# Rattus norvegicus Casp2, Caspase-2

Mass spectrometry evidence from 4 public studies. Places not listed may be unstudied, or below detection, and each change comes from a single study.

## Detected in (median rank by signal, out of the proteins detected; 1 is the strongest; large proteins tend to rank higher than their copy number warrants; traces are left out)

• thymus; rank 1100 of 3800 (1 study)
• PC12 cells; rank 2700 of 3900 (1 study)
• INS-1E cells; rank 5000 of 10000 (1 study)

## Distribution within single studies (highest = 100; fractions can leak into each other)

• fractions of INS-1E cells: cytoplasm 100, whole 45, nucleus 4

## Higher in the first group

• ATG5 knockout vs wild type [rat PC12 cells (total cell lysate)]: 1.5x (n=3)

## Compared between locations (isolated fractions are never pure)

• cytoplasm vs total lysate [Rattus norvegicus INS-1E cells]: 1.7x higher (n=3)
• nucleus vs total lysate [Rattus norvegicus INS-1E cells]: 10x lower (n=3)